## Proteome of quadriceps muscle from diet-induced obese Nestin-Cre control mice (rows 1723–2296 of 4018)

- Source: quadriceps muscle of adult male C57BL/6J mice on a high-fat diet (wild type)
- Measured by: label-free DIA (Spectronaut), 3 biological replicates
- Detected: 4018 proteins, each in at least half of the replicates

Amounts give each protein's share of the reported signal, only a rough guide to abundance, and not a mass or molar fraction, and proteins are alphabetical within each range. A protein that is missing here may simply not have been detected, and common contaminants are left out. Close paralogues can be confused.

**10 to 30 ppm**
- Aifm2 Ferroptosis suppressor protein 1
- Ak4 Adenylate kinase 4, mitochondrial
- Cd200 OX-2 membrane glycoprotein
- Elavl1 ELAV-like protein 1
- Emc1 ER membrane protein complex subunit 1
- Larp1 La-related protein 1
- Ppme1 Protein phosphatase methylesterase 1

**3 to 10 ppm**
- Aaas Aladin
- Abcf1 ATP-binding cassette sub-family F member 1
- Abcg2 Broad substrate specificity ATP-binding cassette transporter ABCG2
- Abhd6 Monoacylglycerol lipase ABHD6
- Abra Actin-binding Rho-activating protein
- Acot1 Acyl-coenzyme A thioesterase 1
- Acot4 Peroxisomal succinyl-coenzyme A thioesterase
- Acox1 Peroxisomal acyl-coenzyme A oxidase 1
- Acsf2 Medium-chain acyl-CoA ligase ACSF2, mitochondrial
- Acsf3 Malonate--CoA ligase ACSF3, mitochondrial
- Acsl3 Fatty acid CoA ligase Acsl3
- Actn1 Isoform of Q7TPR4, Alpha-actinin cytoskeletal isoform
- Adam10 Disintegrin and metalloproteinase domain-containing protein 10
- Adhfe1 Hydroxyacid-oxoacid transhydrogenase, mitochondrial
- Adi1 Acireductone dioxygenase
- Afg1l AFG1-like ATPase
- Afg3l1 Mitochondrial inner membrane m-AAA protease component AFG3L1
- Agbl1 Cytosolic carboxypeptidase 4
- Agk Acylglycerol kinase, mitochondrial
- Ago3 Protein argonaute-3
- Agpat5 1-acyl-sn-glycerol-3-phosphate acyltransferase epsilon
- Agrn Isoform of A2ASQ1, Agrin
- Akt2 RAC-beta serine/threonine-protein kinase
- Alad Delta-aminolevulinic acid dehydratase
- Aldh16a1 Aldehyde dehydrogenase family 16 member A1
- Aldh1l1 Cytosolic 10-formyltetrahydrofolate dehydrogenase
- Aldh3a2 Aldehyde dehydrogenase family 3 member A2
- Aldh5a1 Succinate-semialdehyde dehydrogenase, mitochondrial
- Aldh7a1 Alpha-aminoadipic semialdehyde dehydrogenase
- Alg6 Dolichyl pyrophosphate Man9GlcNAc2 alpha-1,3-glucosyltransferase
- Alpk3 Alpha-protein kinase 3
- Ank3 Isoform of G5E8K5, Ankyrin-3
- Ankrd23 Ankyrin repeat domain-containing protein 23
- Ankrd55 Ankyrin repeat domain-containing protein 55
- Ap2a2 AP-2 complex subunit alpha-2
- Apmap Adipocyte plasma membrane-associated protein
- Apoe Apolipoprotein E
- Arhgef7 Rho guanine nucleotide exchange factor 7
- Arl8a ADP-ribosylation factor-like protein 8A
- Armc1 Armadillo repeat-containing protein 1
- Armc6 Armadillo repeat-containing protein 6
- Armh3 Armadillo-like helical domain-containing protein 3
- Aspa Aspartoacylase
- Atp13a1 Endoplasmic reticulum transmembrane helix translocase
- Atp2a2 Sarcoplasmic/endoplasmic reticulum calcium ATPase 2
- Atp6v0a1 V-type proton ATPase 116 kDa subunit a 1
- Atp8a1 Phospholipid-transporting ATPase IA
- Atpaf1 ATP synthase mitochondrial F1 complex assembly factor 1
- Bag6 Large proline-rich protein BAG6
- Bcar1 Breast cancer anti-estrogen resistance protein 1
- Bckdha Isoform of P50136, 2-oxoisovalerate dehydrogenase subunit alpha
- Bclaf1 Isoform of Q8K019, Bcl-2-associated transcription factor 1
- Bdh1 D-beta-hydroxybutyrate dehydrogenase, mitochondrial
- Bpnt2 Golgi-resident adenosine 3',5'-bisphosphate 3'-phosphatase
- Bsn Protein bassoon
- Btf3l4 Transcription factor BTF3 homolog 4
- Bzw2 eIF5-mimic protein 1
- C2cd2 C2 domain-containing protein 2
- C7 Complement component C7
- Capg Isoform of P24452, Capping protein (Actin filament), gelsolin-like
- Carhsp1 Calcium-regulated heat stable protein 1
- Carm1 Histone-arginine methyltransferase CARM1
- Cars1 Cysteine--tRNA ligase, cytoplasmic
- Cast Calpastatin
- Ccdc22 Coiled-coil domain-containing protein 22
- Ccdc51 Mitochondrial potassium channel
- Ccdc90b Coiled-coil domain-containing protein 90B, mitochondrial
- Ccs Copper chaperone for superoxide dismutase
- Cct3 T-complex protein 1 subunit gamma
- Cct7 T-complex protein 1 subunit eta
- Cd151 CD151 antigen
- Cd163 Scavenger receptor cysteine-rich type 1 protein M130
- Cd34 Hematopoietic progenitor cell antigen CD34
- Cdc37 Hsp90 co-chaperone Cdc37
- Cdc42bpb Serine/threonine-protein kinase MRCK beta
- Cdc42ep1 Cdc42 effector protein 1
- Cdk14 Cyclin-dependent kinase 14
- Cenpv Centromere protein V
- Cert1 Ceramide transfer protein
- Cfi Complement factor I
- Chac2 Putative glutathione-specific gamma-glutamylcyclotransferase 2
- Chd4 Chromodomain-helicase-DNA-binding protein 4
- Cisd2 CDGSH iron-sulfur domain-containing protein 2
- Cisd3 CDGSH iron-sulfur domain-containing protein 3, mitochondrial
- Clint1 Isoform of Q99KN9, Clathrin interactor 1
- Clptm1l Lipid scramblase CLPTM1L
- Cltb Clathrin light chain B
- Clu Clusterin
- Cluh Isoform of Q5SW19, Clustered mitochondria protein homolog
- Cnn3 Calponin-3
- Coasy Bifunctional coenzyme A synthase
- Colgalt1 Procollagen galactosyltransferase 1
- Commd3 COMM domain-containing protein 3
- Commd9 COMM domain-containing protein 9
- Copb2 Coatomer subunit beta'
- Cops5 COP9 signalosome complex subunit 5
- Cops8 COP9 signalosome complex subunit 8
- Cox7a2l Cytochrome c oxidase subunit 7A2-like, mitochondrial
- Cpn2 Carboxypeptidase N subunit 2
- Cpne3 Copine-3
- Cpt1a Carnitine O-palmitoyltransferase 1, liver isoform
- Cpt1c Palmitoyl thioesterase CPT1C
- Creg1 Protein CREG1
- Creld1 Protein disulfide isomerase Creld1
- Crk Adapter molecule crk
- Crot Peroxisomal carnitine O-octanoyltransferase
- Csde1 Cold shock domain-containing protein E1
- Csnk1a1 Casein kinase I isoform alpha
- Csnk2b Casein kinase II subunit beta
- Ctbp1 C-terminal-binding protein 1
- Ctnnd1 Catenin delta-1
- Ctps2 CTP synthase 2
- Cttn Src substrate cortactin
- Cul4b Cullin-4B
- Cuta Protein CutA
- Cyb5r3 NADH-cytochrome b5 reductase 3
- Cybc1 Cytochrome b-245 chaperone 1
- Cyfip1 Cytoplasmic FMR1-interacting protein 1
- Cyp2d22 Cytochrome P450 CYP2D22
- Cyp2e1 Cytochrome P450 2E1
- Cyp4b1 Cytochrome P450 4B1
- Cyp51a1 Lanosterol 14-alpha demethylase
- Cyth1 Cytohesin-1
- Czib CXXC motif containing zinc binding protein
- Dars2 Aspartate--tRNA ligase, mitochondrial
- Dcaf8 DDB1- and CUL4-associated factor 8
- Ddt D-dopachrome decarboxylase
- Ddx17 Probable ATP-dependent RNA helicase DDX17
- Ddx46 Probable ATP-dependent RNA helicase DDX46
- Ddx6 Probable ATP-dependent RNA helicase DDX6
- Denr Density-regulated protein
- Dera Deoxyribose-phosphate aldolase
- Dgkz Diacylglycerol kinase zeta
- Dhodh Dihydroorotate dehydrogenase (quinone), mitochondrial
- Dhrs7b Dehydrogenase/reductase SDR family member 7B
- Dhx9 ATP-dependent RNA helicase A
- Dis3l2 DIS3-like exonuclease 2
- Dkc1 H/ACA ribonucleoprotein complex subunit DKC1
- Dnaja2 DnaJ homolog subfamily A member 2
- Dnaja3 DnaJ homolog subfamily A member 3, mitochondrial
- Dnaja4 DnaJ homolog subfamily A member 4
- Dnajb4 DnaJ homolog subfamily B member 4
- Dnajc16 DnaJ homolog subfamily C member 16
- Dnajc7 DnaJ homolog subfamily C member 7
- Dnase1l1 Deoxyribonuclease-1-like 1
- Dner Delta and Notch-like epidermal growth factor-related receptor
- Dnmbp Dynamin-binding protein
- Dpep1 Dipeptidase 1
- Dpp3 Dipeptidyl peptidase 3
- Dpp4 Dipeptidyl peptidase 4
- Dync1i2 Cytoplasmic dynein 1 intermediate chain 2
- Ebp 3-beta-hydroxysteroid-Delta(8),Delta(7)-isomerase
- Ece1 Endothelin-converting enzyme 1
- Echdc1 Ethylmalonyl-CoA decarboxylase
- Eef1akmt1 EEF1A lysine methyltransferase 1
- Eftud2 116 kDa U5 small nuclear ribonucleoprotein component
- Ehhadh Peroxisomal bifunctional enzyme
- Ei24 Etoposide-induced protein 2.4
- Eif2a Eukaryotic translation initiation factor 2A
- Eif3e Eukaryotic translation initiation factor 3 subunit E
- Eif3g Eukaryotic translation initiation factor 3 subunit G
- Eif3j1/Eif3j2 Eukaryotic translation initiation factor 3 subunit J-A
- Eif4b Eukaryotic translation initiation factor 4B
- Emc2 ER membrane protein complex subunit 2
- Emc3 ER membrane protein complex subunit 3
- Eml4 Echinoderm microtubule-associated protein-like 4
- Enpep Glutamyl aminopeptidase
- Ensa Alpha-endosulfine
- Epdr1 Mammalian ependymin-related protein 1
- Eps15 Epidermal growth factor receptor substrate 15
- Ergic1 Endoplasmic reticulum-Golgi intermediate compartment protein 1
- Ermp1 Endoplasmic reticulum metallopeptidase 1
- Esyt2 Extended synaptotagmin-2
- Exoc2 Exocyst complex component 2
- Exoc4 Exocyst complex component 4
- Faf1 FAS-associated factor 1
- FAM120A Constitutive coactivator of PPAR-gamma-like protein 1
- Fam50a Protein FAM50A
- Fastkd2 FAST kinase domain-containing protein 2, mitochondrial
- Fau Ubiquitin-like FUBI-ribosomal protein eS30 fusion protein
- Fbxo6 F-box only protein 6
- Flii Protein flightless-1 homolog
- Flnb Filamin-B
- Fmo2 Dimethylaniline monooxygenase [N-oxide-forming] 2
- Fscn1 Fascin
- Galt Galactose-1-phosphate uridylyltransferase
- Ganc Neutral alpha-glucosidase C
- Gcat 2-amino-3-ketobutyrate coenzyme A ligase, mitochondrial
- Get4 Golgi to ER traffic protein 4 homolog
- Ghitm Growth hormone-inducible transmembrane protein
- Git2 ARF GTPase-activating protein GIT2
- Glrx2 Glutaredoxin-2, mitochondrial
- Gmppb Mannose-1-phosphate guanylyltransferase catalytic subunit beta
- Gna13 Guanine nucleotide-binding protein subunit alpha-13
- Gns N-acetylglucosamine-6-sulfatase
- Gpam Glycerol-3-phosphate acyltransferase 1, mitochondrial
- Gpt2 Alanine aminotransferase 2
- Gripap1 GRIP1-associated protein 1
- Grpel1 GrpE protein homolog 1, mitochondrial
- Hacd3 Very-long-chain (3R)-3-hydroxyacyl-CoA dehydratase 3
- Hax1 HCLS1-associated protein X-1
- Hbs1l HBS1-like protein
- Hddc2 5'-deoxynucleotidase HDDC2
- Hdgf Hepatoma-derived growth factor
- Herc4 Probable E3 ubiquitin-protein ligase HERC4
- Hk1 Hexokinase-1
- Hmbs Porphobilinogen deaminase
- Hnrnpc Heterogeneous nuclear ribonucleoproteins C1/C2
- Hnrnpd Heterogeneous nuclear ribonucleoprotein D0
- Hnrnpm Heterogeneous nuclear ribonucleoprotein M
- Hnrnpu Heterogeneous nuclear ribonucleoprotein U
- Hsd17b11 Estradiol 17-beta-dehydrogenase 11
- Hspa12a Heat shock 70 kDa protein 12A
- Hspbp1 Hsp70-binding protein 1
- Htatip2 Protein HTATIP2
- Ighg1 Isoform of P01869, Ig gamma-1 chain C region secreted form
- Ighg3 Ig gamma-3 chain C region
- Igkc Immunoglobulin kappa constant
- Ilkap Integrin-linked kinase-associated serine/threonine phosphatase 2C
- Insr Insulin receptor
- Iqgap1 Ras GTPase-activating-like protein IQGAP1
- Irgm2 Immunity-related GTPase family M protein 2
- Itgb1bp2 Integrin beta-1-binding protein 2
- Itih4 Inter alpha-trypsin inhibitor, heavy chain 4
- Ivns1abp Influenza virus NS1A-binding protein homolog
- Jph2 Junctophilin-2
- Khdrbs1 KH domain-containing, RNA-binding, signal transduction-associated protein 1
- Khsrp Far upstream element-binding protein 2
- Kif5c Kinesin heavy chain isoform 5C
- Klc2 Isoform of O88448, Kinesin light chain
- Klhl22 Kelch-like protein 22
- Klhl31 Kelch-like protein 31
- Ksr1 Kinase suppressor of Ras 1
- Ktn1 Isoform of Q61595, Rib_recp_KP_reg domain-containing protein
- Lage3 EKC/KEOPS complex subunit Lage3
- Lama5 Laminin subunit alpha-5
- Lancl2 LanC-like protein 2
- Lars1 Leucine--tRNA ligase, cytoplasmic
- Lbr Delta(14)-sterol reductase LBR
- Lgals3 Galectin-3
- Lgals8 Galectin-8
- Lgmn Legumain
- Lhpp Phospholysine phosphohistidine inorganic pyrophosphate phosphatase
- Limch1 Isoform of Q3UH68, LIM and calponin homology domains-containing protein 1
- Lin7c Protein lin-7 homolog C
- Lman2l Isoform of P59481, VIP36-like protein
- Lmnb2 Lamin-B2
- Lpl Lipoprotein lipase
- Lpp Lipoma-preferred partner homolog
- Lrp1 Prolow-density lipoprotein receptor-related protein 1
- Lrrc14b Leucine-rich repeat-containing protein 14B
- Lrrc47 Leucine-rich repeat-containing protein 47
- Lrrc59 Leucine-rich repeat-containing protein 59
- Lsm12 Protein LSM12
- Lsm6 U6 snRNA-associated Sm-like protein LSm6
- Macf1 Microtubule-actin cross-linking factor 1, isoforms 1/2/3/4
- Man2c1 Alpha-mannosidase 2C1
- Map2k1 Dual specificity mitogen-activated protein kinase kinase 1
- Map7d1 MAP7 domain-containing protein 1
- Mapk8ip3 C-Jun-amino-terminal kinase-interacting protein 3
- Mapre2 Microtubule-associated protein RP/EB family member 2
- Marchf5 E3 ubiquitin-protein ligase MARCHF5
- Mavs Mitochondrial antiviral-signaling protein
- Mcat Malonyl-CoA-acyl carrier protein transacylase, mitochondrial
- Mcf2l Guanine nucleotide exchange factor DBS
- Mcts1 Malignant T-cell-amplified sequence 1
- Mecp2 Methyl-CpG-binding protein 2
- MGI:1925941 UPF0598 protein C8orf82 homolog
- Mical1 [F-actin]-monooxygenase MICAL1
- Micu3 Calcium uptake protein 3, mitochondrial
- Mlf2 Myeloid leukemia factor 2
- Mpdu1 Mannose-P-dolichol utilization defect 1 protein
- Mrpl10 Large ribosomal subunit protein uL10m
- Mrpl12 Large ribosomal subunit protein bL12m
- Mrpl16 Large ribosomal subunit protein uL16m
- Mrpl17 Large ribosomal subunit protein bL17m
- Mrpl22 Large ribosomal subunit protein uL22m
- Mrpl24 Large ribosomal subunit protein uL24m
- Mrpl3 Large ribosomal subunit protein uL3m
- Mrpl39 Large ribosomal subunit protein mL39
- Mrpl42 Large ribosomal subunit protein mL42
- Mrpl45 Large ribosomal subunit protein mL45
- Mrpl53 Large ribosomal subunit protein mL53
- Mrpl9 Large ribosomal subunit protein bL9m
- Mrps22 Small ribosomal subunit protein mS22
- Mrps25 Small ribosomal subunit protein mS25
- Mrps27 Small ribosomal subunit protein mS27
- Mrps5 Small ribosomal subunit protein uS5m
- Mrps9 Small ribosomal subunit protein uS9m
- Msn Moesin
- Mtap S-methyl-5'-thioadenosine phosphorylase
- Mtarc2 Mitochondrial amidoxime reducing component 2
- Mtch1 Mitochondrial carrier homolog 1
- Mtfp1 Mitochondrial fission process protein 1
- Mtx1 Metaxin-1
- Mul1 Mitochondrial ubiquitin ligase activator of NFKB 1
- Myg1 MYG1 exonuclease
- Myh14 Myosin-14
- Myh9 Myosin-9
- Myl6 Myosin light polypeptide 6
- Myo18b Myosin motor domain-containing protein
- Myo6 Isoform of Q64331, Unconventional myosin-6
- N4bp1 NEDD4-binding protein 1
- Naa15 Isoform of Q80UM3, N-alpha-acetyltransferase 15, NatA auxiliary subunit
- Naalad2 N-acetylated-alpha-linked acidic dipeptidase 2
- Nans N-acetylneuraminate-9-phosphate synthase
- Napa Alpha-soluble NSF attachment protein
- Ncln BOS complex subunit NCLN
- Ndufaf5 Arginine-hydroxylase NDUFAF5, mitochondrial
- Ndufb10 NADH dehydrogenase [ubiquinone] 1 beta subcomplex subunit 10
- Nefl Neurofilament light polypeptide
- Nenf Neudesin
- Neurl2 Neuralized-like protein 2
- Ngly1 Peptide-N(4)-(N-acetyl-beta-glucosaminyl)asparagine amidase
- Nherf2 Na(+)/H(+) exchange regulatory cofactor NHE-RF2
- Nif3l1 NIF3-like protein 1
- Nipsnap3b Protein NipSnap homolog 3B
- Nmral1 NmrA-like family domain-containing protein 1
- Nmt1 Glycylpeptide N-tetradecanoyltransferase 1
- Nop56 Nucleolar protein 56
- Nrap Nebulin-related-anchoring protein
- Nras GTPase NRas
- Nrdc Nardilysin
- Nt5c1a Cytosolic 5'-nucleotidase 1A
- Nt5c3b 7-methylguanosine phosphate-specific 5'-nucleotidase
- Nt5dc3 5'-nucleotidase domain-containing protein 3
- Ntpcr Cancer-related nucleoside-triphosphatase homolog
- Nubpl Iron-sulfur cluster transfer protein NUBPL
- Nudt13 NAD(P)H pyrophosphatase NUDT13, mitochondrial
- Nudt19 Acyl-coenzyme A diphosphatase NUDT19
- Nup160 Nuclear pore complex protein Nup160
- Opa3 Optic atrophy 3 protein homolog
- Orm1 Alpha-1-acid glycoprotein 1
- Osbpl9 Oxysterol-binding protein-related protein 9
- Oxnad1 Oxidoreductase NAD-binding domain-containing protein 1
- Pacs2 Phosphofurin acidic cluster sorting protein 2
- Pacsin2 Protein kinase C and casein kinase substrate in neurons protein 2
- Palld Palladin
- Parp1 Isoform of P11103, Poly
- Pcyt2 Ethanolamine-phosphate cytidylyltransferase
- Pdap1 28 kDa heat- and acid-stable phosphoprotein
- Pdcd6 Programmed cell death protein 6
- Pde4a 3',5'-cyclic-AMP phosphodiesterase 4A
- Pde4d Isoform of Q01063, Phosphodiesterase
- Pdgfrb Platelet-derived growth factor receptor beta
- Pdlim1 PDZ and LIM domain protein 1
- Pdpk1 3-phosphoinositide-dependent protein kinase 1
- Pdxk Pyridoxal kinase
- Pex10 Peroxisome biogenesis factor 10
- Pex11b Peroxisomal membrane protein 11B
- Pex19 Peroxisomal biogenesis factor 19
- Pex2 Peroxisome biogenesis factor 2
- Pf4 Platelet factor 4
- Pgm2l1 Glucose 1,6-bisphosphate synthase
- Phgdh D-3-phosphoglycerate dehydrogenase
- Phykpl 5-phosphohydroxy-L-lysine phospho-lyase
- Pid1 PTB-containing, cubilin and LRP1-interacting protein
- Pigk GPI-anchor transamidase
- Pigt GPI-anchor transamidase component PIGT
- Plaa Phospholipase A-2-activating protein
- Plcb4 1-phosphatidylinositol 4,5-bisphosphate phosphodiesterase
- Plin2 Perilipin-2
- Plod1 Procollagen-lysine,2-oxoglutarate 5-dioxygenase 1
- Plxna1 Plexin-A1
- Pmm1 Phosphomannomutase 1
- Pnkp Bifunctional polynucleotide phosphatase/kinase
- Pnpla7 Patatin-like phospholipase domain-containing protein 7
- Pnpo Pyridoxine-5'-phosphate oxidase
- Pofut2 GDP-fucose protein O-fucosyltransferase 2
- Poldip2 Polymerase delta-interacting protein 2
- Polr2b DNA-directed RNA polymerase II subunit RPB2
- Pon1 Serum paraoxonase/arylesterase 1
- Ppox Protoporphyrinogen oxidase
- Ppp1r21 Protein phosphatase 1 regulatory subunit 21
- Ppp2r5d Serine/threonine-protein phosphatase 2A 56 kDa regulatory subunit
- Ppp2r5e Serine/threonine-protein phosphatase 2A 56 kDa regulatory subunit epsilon isoform
- Ppp3r1 Calcineurin subunit B type 1
- Prkaa1 5'-AMP-activated protein kinase catalytic subunit alpha-1
- Prkag1 5'-AMP-activated protein kinase subunit gamma-1
- Prkar2b cAMP-dependent protein kinase type II-beta regulatory subunit
- Prkca Isoform of P20444, Protein kinase C
- Prkcsh Glucosidase 2 subunit beta
- Prmt1 Protein arginine N-methyltransferase 1
- Prmt7 Protein arginine N-methyltransferase 7
- Prnp Major prion protein
- Proc Vitamin K-dependent protein C
- Prpf4 U4/U6 small nuclear ribonucleoprotein Prp4
- Prpsap2 Phosphoribosyl pyrophosphate synthase-associated protein 2
- Prx Isoform of O55103, PDZ domain-containing protein
- Prxl2a Peroxiredoxin-like 2A
- Psip1 PC4 and SFRS1-interacting protein
- Psmd12 26S proteasome non-ATPase regulatory subunit 12
- Psme4 Proteasome activator complex subunit 4
- Psmf1 Proteasome inhibitor PI31 subunit
- Psmg1 Proteasome assembly chaperone 1
- Ptar1 Protein prenyltransferase alpha subunit repeat-containing 1
- Ptcd2 Pentatricopeptide repeat-containing protein 2, mitochondrial
- Ptgr2 Prostaglandin reductase 2
- Ptp4a2 Protein tyrosine phosphatase type IVA 2
- Qki KH domain-containing RNA-binding protein QKI
- QNG1 Queuosine 5'-phosphate N-glycosylase/hydrolase
- Qprt Nicotinate-nucleotide pyrophosphorylase [carboxylating]
- Qsox1 Sulfhydryl oxidase 1
- Rab12 Ras-related protein Rab-12
- Rab22a Ras-related protein Rab-22A
- Rab5b Ras-related protein Rab-5B
- Rabgef1 Rab5 GDP/GTP exchange factor
- Rabggta Geranylgeranyl transferase type-2 subunit alpha
- Ralb Ras-related protein Ral-B
- Ranbp1 Ran-specific GTPase-activating protein
- Ranbp3 Ran-binding protein 3
- Rangap1 Ran GTPase-activating protein 1
- Raver1 Ribonucleoprotein PTB-binding 1
- Rbks Ribokinase
- Rbm14 RNA-binding protein 14
- Rcn3 Reticulocalbin-3
- Rhot1 Mitochondrial Rho GTPase 1
- Rilpl1 RILP-like protein 1
- Rnf114 E3 ubiquitin-protein ligase RNF114
- Rock2 Isoform of P70336, Rho-associated protein kinase
- Rpia Ribose-5-phosphate isomerase
- Rpl13a Large ribosomal subunit protein uL13
- Rpl17 Large ribosomal subunit protein uL22
- Rpl37 Large ribosomal subunit protein eL37
- Rps14 Small ribosomal subunit protein uS11
- Rps28 Small ribosomal subunit protein eS28
- Rps6kb1 Ribosomal protein S6 kinase beta-1
- Rps6kb2 Ribosomal protein S6 kinase beta-2
- Rtcb RNA-splicing ligase RtcB homolog
- S100a1 Isoform of P56565, Protein S100
- Sacs Sacsin
- Safb2 Scaffold attachment factor B2
- Samd4a Protein Smaug homolog 1
- Saraf Store-operated calcium entry-associated regulatory factor
- Sars1 Serine--tRNA ligase, cytoplasmic
- Scn1b Sodium channel regulatory subunit beta-1
- Sco1 Protein SCO1 homolog, mitochondrial
- Scrn2 Secernin-2
- Sec31a Protein transport protein Sec31A
- Sec31b Protein transport protein Sec31B
- Senp8 Sentrin-specific protease 8
- Sephs2 Selenide, water dikinase 2
- Septin7 Septin-7
- Serac1 Protein SERAC1
- Serpinb1a Leukocyte elastase inhibitor A
- Serpinb9 SERPIN domain-containing protein
- Sf3b1 Splicing factor 3B subunit 1
- Sf3b3 Splicing factor 3B subunit 3
- Sgcg Gamma-sarcoglycan
- Shmt2 Serine hydroxymethyltransferase, mitochondrial
- Sil1 Nucleotide exchange factor SIL1
- Skic3 Superkiller complex protein 3
- Slc12a2 Isoform of P55012, Solute carrier family 12 member 2
- Slc17a6 Vesicular glutamate transporter 2
- Slc25a46 Mitochondrial outer membrane protein SLC25A46
- Slc27a2 Long-chain fatty acid transport protein 2
- Slc27a4 Long-chain fatty acid transport protein 4
- Slc27a5 Long-chain fatty acid transport protein 5
- Slc38a4 Sodium-coupled neutral amino acid transporter 4
- Slc3a2 Amino acid transporter heavy chain SLC3A2
- Smarca1 SWI/SNF-related matrix-associated actin-dependent regulator of chromatin subfamily A member 1
- Smim12 Small integral membrane protein 12
- Smox Spermine oxidase
- Smpd2 Sphingomyelin phosphodiesterase 2
- Smyd5 Protein-lysine N-trimethyltransferase SMYD5
- Snap23 Synaptosomal-associated protein 23
- Snap29 Synaptosomal-associated protein 29
- Snrnp70 U1 small nuclear ribonucleoprotein 70 kDa
- Snrpa1 U2 small nuclear ribonucleoprotein A'
- Snrpb Small nuclear ribonucleoprotein-associated protein B
- Snrpg Small nuclear ribonucleoprotein G
- Sntb2 Beta-2-syntrophin
- Snx2 Sorting nexin-2
- Sord Sorbitol dehydrogenase
- Srgap2 SLIT-ROBO Rho GTPase-activating protein 2
- Srp54 Signal recognition particle subunit SRP54
- Srsf7 Serine/arginine-rich splicing factor 7
- Ssbp1 Single-stranded DNA-binding protein, mitochondrial
- Ssr4 Translocon-associated protein subunit delta
- Stam2 Signal transducing adapter molecule 2
- Steap3 Isoform of Q8CI59, Metalloreductase STEAP3
- Steap4 Metalloreductase STEAP4
- Ston2 Stonin-2
- Sts Steryl-sulfatase
- Stxbp5l Syntaxin-binding protein 5-like
- Sun1 SUN domain-containing protein 1
- Sun2 SUN domain-containing protein 2
- Supt5h Transcription elongation factor SPT5
- Supv3l1 ATP-dependent RNA helicase SUPV3L1, mitochondrial
- Svil Supervillin
- Syap1 Synapse-associated protein 1
- Syncrip Heterogeneous nuclear ribonucleoprotein Q
- Tagln3 Transgelin-3
- Tango2 Transport and Golgi organization 2 homolog
- Tapbp Tapasin
- Tbc1d1 TBC1 domain family member 1
- Tbcc Tubulin-specific chaperone C
- Tbcd Tubulin-specific chaperone D
- Tbl2 Transducin beta-like protein 2
- Tefm Transcription elongation factor, mitochondrial
- Tfam Transcription factor A, mitochondrial
- Tha1 Beta_elim_lyase domain-containing protein
- Them6 Protein THEM6
- Thrap3 Thyroid hormone receptor-associated protein 3
- Thyn1 Thymocyte nuclear protein 1
- Timm10 Mitochondrial import inner membrane translocase subunit Tim10
- Timm29 Mitochondrial import inner membrane translocase subunit Tim29
- Timm50 Mitochondrial import inner membrane translocase subunit TIM50
- Tma16 Translation machinery-associated protein 16
- Tmed4 Transmembrane emp24 domain-containing protein 4
- Tmem161a Transmembrane protein 161A
- Tmem245 Transmembrane protein 245
- Tmem43 Transmembrane protein 43
- Tmub1 Transmembrane and ubiquitin-like domain-containing protein 1
- Tmx3 Protein disulfide-isomerase TMX3
- Tnc Tenascin
- Tom1 Target of Myb1 membrane trafficking protein
- Tomm34 Mitochondrial import receptor subunit TOM34
- Tomm40 Mitochondrial import receptor subunit TOM40 homolog
- Tp53bp1 TP53-binding protein 1
- Trap1 Heat shock protein 75 kDa, mitochondrial
- Trappc4 Trafficking protein particle complex subunit 4
- Trappc9 Trafficking protein particle complex subunit 9
- Trmu Mitochondrial tRNA-specific 2-thiouridylase 1
- Ttc19 Tetratricopeptide repeat protein 19, mitochondrial
- Tuba3a Tubulin alpha-3 chain
- Tubg1 Tubulin gamma-1 chain
- Txndc9 Thioredoxin domain-containing protein 9
- U2af2 Splicing factor U2AF 65 kDa subunit
- Ube2f NEDD8-conjugating enzyme UBE2F
- Ube2k Ubiquitin-conjugating enzyme E2 K
- Ube2o (E3-independent) E2 ubiquitin-conjugating enzyme UBE2O
- Ube2r2 Ubiquitin-conjugating enzyme E2 R2
- Ube3b Ubiquitin-protein ligase E3B
- Ube4a Ubiquitin conjugation factor E4 A
- Ubtf Nucleolar transcription factor 1
- Uchl3 Ubiquitin carboxyl-terminal hydrolase isozyme L3
- Uevld Ubiquitin-conjugating enzyme E2 variant 3
- Ufm1 Ubiquitin-fold modifier 1
- Ugt1a5 UDP-glucuronosyltransferase
- Uqcc4 Ubiquinol-cytochrome c reductase complex assembly factor 4
- Usp15 Ubiquitin carboxyl-terminal hydrolase 15
- Usp19 Ubiquitin carboxyl-terminal hydrolase 19
- Usp4 Ubiquitin carboxyl-terminal hydrolase 4
- Usp7 Isoform of Q6A4J8, Ubiquitin carboxyl-terminal hydrolase 7
- Vamp7 Vesicle-associated membrane protein 7
- Vars1 Valine--tRNA ligase
- Vasp Vasodilator-stimulated phosphoprotein
- Vat1 Synaptic vesicle membrane protein VAT-1 homolog
- Vps18 Vacuolar protein sorting-associated protein 18 homolog
- Vps26b Vacuolar protein sorting-associated protein 26B
- Vps36 Vacuolar protein-sorting-associated protein 36
- Wbp2 WW domain-binding protein 2
- Wdfy1 WD repeat and FYVE domain-containing protein 1
- Wdr45 WD repeat domain phosphoinositide-interacting protein 4
- Wdr5 WD repeat-containing protein 5
- Wipi2 WD repeat domain phosphoinositide-interacting protein 2
- Wnk2 Isoform of Q3UH66, Non-specific serine/threonine protein kinase
- Wsb2 WD repeat and SOCS box-containing protein 2
- Wwp1 NEDD4-like E3 ubiquitin-protein ligase WWP1
- Xdh Xanthine dehydrogenase/oxidase
- Xpo5 Exportin-5
- Xrcc5 X-ray repair cross-complementing protein 5
- Xrn2 5'-3' exoribonuclease 2
- Ykt6 Synaptobrevin homolog YKT6
- Ywhaq 14-3-3 protein theta
- Zfand1 AN1-type zinc finger protein 1